== Q96K68 (cDNA FLJ14473 fis, clone MAMMA1001080, highly similar to Homo sapiens SNC73 protein (SNC73) mRNA) in Homo sapiens ==

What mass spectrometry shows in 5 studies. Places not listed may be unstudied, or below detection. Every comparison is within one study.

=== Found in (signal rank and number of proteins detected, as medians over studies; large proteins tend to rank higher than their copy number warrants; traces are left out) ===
breast milk  #8 of 460 (1 study)
pancreas  #410 of 2600 (2 studies, 390 to 430)

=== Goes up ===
pancreatic ductal adenocarcinoma vs normal [formalin-fixed paraffin-embedded pancreas tissue from people]: 2.5-fold (n=9)

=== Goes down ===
triple-negative breast tumor vs matched adjacent non-tumor tissue [surgically resected breast tissue from patients with triple-negative breast cancer]: 6.1-fold (n=9)
primary colorectal cancer tumour vs normal colon tissue [formalin-fixed paraffin-embedded tissue from colorectal cancer patients]: 2-fold (n=16)